## Gallus gallus Mitochondrial inner membrane protease ATP23 (ATP23)

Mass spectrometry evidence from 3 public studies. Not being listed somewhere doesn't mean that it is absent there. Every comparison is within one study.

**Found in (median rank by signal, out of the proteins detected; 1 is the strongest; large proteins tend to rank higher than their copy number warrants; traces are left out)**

midbrain	no. 2600 of 5800 (1 study)
liver	no. 2900 of 5300 (1 study)

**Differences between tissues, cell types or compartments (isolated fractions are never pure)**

migrasomes (trypsin) vs cell body — Gallus gallus embryo cells — 1.5x higher (n=2)